K Homology domain-containing protein (CHLRE_16g672750v5) in Chlamydomonas reinhardtii

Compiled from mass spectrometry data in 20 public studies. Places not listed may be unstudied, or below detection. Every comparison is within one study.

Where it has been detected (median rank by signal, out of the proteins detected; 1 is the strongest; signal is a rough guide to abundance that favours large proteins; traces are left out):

cultured cells  rank 540 of 2600 (19 studies, middle half 410 to 790)

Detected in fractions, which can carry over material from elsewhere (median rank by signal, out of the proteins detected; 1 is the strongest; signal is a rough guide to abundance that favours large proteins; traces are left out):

cultured cells, thylakoids  rank 560 of 2200 (1 study)

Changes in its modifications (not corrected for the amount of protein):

S2 phosphorylation (CHLRE_16g672750v5): high light for 24 h vs normal light [Chlamydomonas reinhardtii cells grown photoautotrophically in TP medium (strains CC-124, CC-125 and CC-4375 IFT46::YFP)]: 1.8-fold lower (n=12)
S308 phosphorylation (CHLRE_16g672750v5): high light for 24 h vs normal light [Chlamydomonas reinhardtii cells grown photoautotrophically in TP medium (strains CC-124, CC-125 and CC-4375 IFT46::YFP)]: 2.3-fold lower (n=12)